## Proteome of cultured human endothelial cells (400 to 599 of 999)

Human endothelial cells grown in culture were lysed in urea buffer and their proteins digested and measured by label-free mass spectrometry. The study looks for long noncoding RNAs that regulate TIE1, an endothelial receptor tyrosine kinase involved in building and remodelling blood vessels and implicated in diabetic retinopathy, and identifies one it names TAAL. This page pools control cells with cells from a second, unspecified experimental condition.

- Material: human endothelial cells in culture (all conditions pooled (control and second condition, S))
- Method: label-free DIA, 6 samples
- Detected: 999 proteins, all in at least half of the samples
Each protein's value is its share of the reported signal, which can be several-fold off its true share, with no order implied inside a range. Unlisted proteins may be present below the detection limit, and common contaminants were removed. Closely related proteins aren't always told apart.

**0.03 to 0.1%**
symbol,protein name
ACO2,"Aconitate hydratase, mitochondrial"
ANXA4,Annexin A4
AP2M1,AP-2 complex subunit mu
ATIC,Bifunctional purine biosynthesis protein ATIC
ATP5F1C,"ATP synthase F(1) complex subunit gamma, mitochondrial"
CAP1,Adenylyl cyclase-associated protein 1
CD9,Tetraspanin
CRTAP,Cartilage associated protein
ECH1,Enoyl-CoA hydratase 1
EIF4A1,Eukaryotic initiation factor 4A-I
ESYT1,Extended synaptotagmin-1
ESYT2,Extended synaptotagmin-2
ETFA,"Electron transfer flavoprotein subunit alpha, mitochondrial"
FUS,RNA-binding protein FUS
GFM1,"Elongation factor G, mitochondrial"
GOLGB1,Golgin subfamily B member 1
MYG1,MYG1 exonuclease
NOP58,NOP58 ribonucleoprotein
PALM2AKAP2,PALM2-AKAP2 fusion protein
PLOD3,"Procollagen-lysine,2-oxoglutarate 5-dioxygenase 3"
PML,Protein PML
PRPF19,Pre-mRNA-processing factor 19
PRPF8,Pre-mRNA processing factor 8
PSMC1,26S proteasome regulatory subunit 4
PSMC2,26S proteasome regulatory subunit 7
PSMC5,26S proteasome regulatory subunit 8
PSMD11,26S proteasome non-ATPase regulatory subunit 11
PSME1,Proteasome activator complex subunit 1
PSME2,Proteasome activator complex subunit 2
PYGL,"Glycogen phosphorylase, liver form"
RAB14,Ras-related protein Rab-14
RPS17,Small ribosomal subunit protein eS17
RSL1D1,Ribosomal L1 domain-containing protein 1
RUVBL1,RuvB-like 1
RUVBL2,RuvB-like 2
SEPTIN2,Septin-2
SF1,Splicing factor 1
SF3B2,Splicing factor 3b subunit 2
SND1,Staphylococcal nuclease and tudor domain containing 1
SNRPD2,Small nuclear ribonucleoprotein Sm D2
TCP1,T-complex protein 1 subunit alpha
TGM2,Protein-glutamine gamma-glutamyltransferase 2
TMOD1,Tropomodulin-1
TPP1,Tripeptidyl-peptidase 1
TRIM28,Transcription intermediary factor 1-beta
TRPV2,Transient receptor potential cation channel subfamily V member 2
UQCRC2,Ubiquinol-cytochrome c reductase core protein 2
YWHAE,14-3-3 protein epsilon
YWHAZ,Tyrosine 3-monooxygenase/tryptophan 5-monooxygenase activation protein zeta

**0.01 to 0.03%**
gene name,name
ACAT1,"Acetyl-CoA acetyltransferase, mitochondrial"
ACSL4,Long-chain-fatty-acid--CoA ligase 4
ACTR1A,Actin related protein 1A
AHCY,Adenosylhomocysteinase
AHNAK2,Protein AHNAK2
ANPEP,Aminopeptidase N
AP2A1,AP-2 complex subunit alpha-1
API5,Apoptosis inhibitor 5
APRT,Adenine phosphoribosyltransferase
ARF3,ADP-ribosylation factor 3
B2M,Beta-2-microglobulin
BCAP31,B-cell receptor-associated protein 31
BOLA2B,BolA-like protein 2
CAD,Multifunctional protein CAD
CAPRIN1,Caprin-1
CLTA,Clathrin light chain A
CNPY2,Protein canopy homolog 2
COLGALT1,procollagen galactosyltransferase
COPB1,Coatomer subunit beta
COPB2,Coatomer subunit beta'
COX6B1,Cytochrome c oxidase subunit 6B1
CSTF2,Cleavage stimulation factor subunit 2
CTNNA1,Catenin alpha-1
CTNNB1,Catenin beta 1
CTNND1,Catenin delta-1
CTSZ,cathepsin X
CTTN,Src substrate cortactin
CYB5R3,NADH-cytochrome b5 reductase 3
DARS1,"Aspartate--tRNA ligase, cytoplasmic"
DARS2,"Aspartyl-tRNA synthetase 2, mitochondrial"
DDB1,DNA damage-binding protein 1
DDX1,ATP-dependent RNA helicase DDX1
DDX21,Nucleolar RNA helicase 2
DDX23,Probable ATP-dependent RNA helicase DDX23
DDX3X,ATP-dependent RNA helicase DDX3X
DECR1,"2,4-dienoyl-CoA reductase [(3E)-enoyl-CoA-producing], mitochondrial"
DEK,Protein DEK
DKC1,H/ACA ribonucleoprotein complex subunit DKC1
DLAT,Acetyltransferase component of pyruvate dehydrogenase complex
DNAJC3,DnaJ homolog subfamily C member 3
DNM2,Dynamin-2
ECI2,Enoyl-CoA delta isomerase 2
EHD2,EH domain-containing protein 2
EHD3,EH domain-containing protein 3
EIF2S1,Eukaryotic translation initiation factor 2 subunit 1
EIF2S3B,Eukaryotic translation initiation factor 2 subunit 3B
EIF3A,Eukaryotic translation initiation factor 3 subunit A
EMD,Emerin
ETFB,Electron transfer flavoprotein subunit beta
FADS2,Acyl-CoA 6-desaturase
FKBP9,Peptidyl-prolyl cis-trans isomerase FKBP9
FUBP3,Far upstream element-binding protein 3
GARS1,Glycine--tRNA ligase
GDI1,Rab GDP dissociation inhibitor
GLG1,Golgi apparatus protein 1
GLS,"Glutaminase kidney isoform, mitochondrial"
GPX1,Glutathione peroxidase 1
GSN,Gelsolin
GSS,Glutathione synthetase
GSTK1,Glutathione S-transferase kappa 1
GSTO1,Glutathione S-transferase omega-1
HARS1,"Histidine--tRNA ligase, cytoplasmic"
HCLS1,Hematopoietic lineage cell-specific protein
HDLBP,Vigilin
HINT1,Histidine triad nucleotide binding protein 1
HLA-C,"HLA class I histocompatibility antigen, C alpha chain"
HNRNPAB,Heterogeneous nuclear ribonucleoprotein A/B
HNRNPF,Heterogeneous nuclear ribonucleoprotein F
HNRNPH3,Heterogeneous nuclear ribonucleoprotein H3
HNRNPL,Heterogeneous nuclear ribonucleoprotein L
IARS1,"Isoleucine--tRNA ligase, cytoplasmic"
IDH3G,"Isocitrate dehydrogenase [NAD] subunit gamma, mitochondrial"
IKBIP,Inhibitor of nuclear factor kappa-B kinase-interacting protein
ILK,Scaffold protein ILK
ITPRID2,Protein ITPRID2
LAP3,Cytosol aminopeptidase
LARS1,"Leucine--tRNA ligase, cytoplasmic"
LMAN2,"Lectin, mannose binding 2"
MAGOHB,"Mago homolog B, exon junction complex subunit"
MAOA,Amine oxidase [flavin-containing] A
MAP1B,Microtubule associated protein 1B
MAPK1,Mitogen-activated protein kinase 1
MAPK3,Mitogen-activated protein kinase 3
MAT2A,S-adenosylmethionine synthase isoform type-2
MAT2B,Methionine adenosyltransferase 2 subunit beta
MATR3,Matrin-3
MOGS,Mannosyl-oligosaccharide glucosidase
MRPL17,Large ribosomal subunit protein bL17m
MRPL45,Large ribosomal subunit protein mL45
NCEH1,Neutral cholesterol ester hydrolase 1
NCLN,BOS complex subunit NCLN
NDUFB4,NADH dehydrogenase [ubiquinone] 1 beta subcomplex subunit 4
NOP16,Nucleolar protein 16
NOP2,28S rRNA (cytosine(4447)-C(5))-methyltransferase
NQO1,NAD(P)H dehydrogenase [quinone] 1
NUMA1,Nuclear mitotic apparatus protein 1
PARP1,Poly [ADP-ribose] polymerase
PCBP2,Poly(rC)-binding protein 2
PDLIM4,PDZ and LIM domain protein 4
PLIN3,Perilipin-3
PLOD2,"Procollagen-lysine,2-oxoglutarate 5-dioxygenase 2"
PPM1F,Protein phosphatase 1F
PPP2R1A,Protein phosphatase 2 scaffold subunit Aalpha
PRPF40A,Pre-mRNA-processing factor 40 homolog A
PRPF6,Pre-mRNA-processing factor 6
PRXL2A,Peroxiredoxin-like 2A
PSMC3,"Proteasome 26S subunit, ATPase 3"
QARS1,Glutamine--tRNA ligase
RAB33B,small monomeric GTPase
RAB8B,small monomeric GTPase
RARS1,"Arginine--tRNA ligase, cytoplasmic"
RBM25,RNA-binding protein 25
RCN3,Reticulocalbin-3
RPL21,60S ribosomal protein L21
RPL30,Large ribosomal subunit protein eL30
RPL38,Large ribosomal subunit protein eL38
RPL9,Large ribosomal subunit protein uL6
RPN2,Dolichyl-diphosphooligosaccharide--protein glycosyltransferase subunit 2
RPS10,
RPS15,40S ribosomal protein S15
RPS24,Small ribosomal subunit protein eS24
RPS27A,
RPS4Y1,Ribosomal protein S4 Y-linked 1
RRAS2,Ras-related protein R-Ras2
SEC11A,Signal peptidase complex catalytic subunit SEC11A
SERBP1,SERPINE1 mRNA-binding protein 1
SERPINB6,Serpin B6
SF3B3,Splicing factor 3B subunit 3
SH3GL1,Endophilin-A2
SLC25A13,"Electrogenic aspartate/glutamate antiporter SLC25A13, mitochondrial"
SRM,Spermidine synthase
SSBP1,"Single-stranded DNA-binding protein, mitochondrial"
SSRP1,Structure specific recognition protein 1
STIP1,Stress-induced-phosphoprotein 1
SUN2,SUN domain-containing protein 2
SYNE3,Nesprin-3
TCERG1,Transcription elongation regulator 1
TMOD3,Tropomodulin 3
TMX3,Protein disulfide-isomerase TMX3
TNPO1,Transportin-1
TOP1MT,"DNA topoisomerase I, mitochondrial"
TPR,Nucleoprotein TPR
TSPO,Translocator protein
TUBB3,"HCG1983504, isoform CRA_d"
UBE2N,Ubiquitin conjugating enzyme E2 N
UBE2V1,Ubiquitin-conjugating enzyme E2 variant 1
UGGT1,UDP-glucose:glycoprotein glucosyltransferase 1
WDR36,WD repeat-containing protein 36
XRCC5,X-ray repair cross complementing 5
ZNF207,BUB3-interacting and GLEBS motif-containing protein ZNF207
ZYX,Zyxin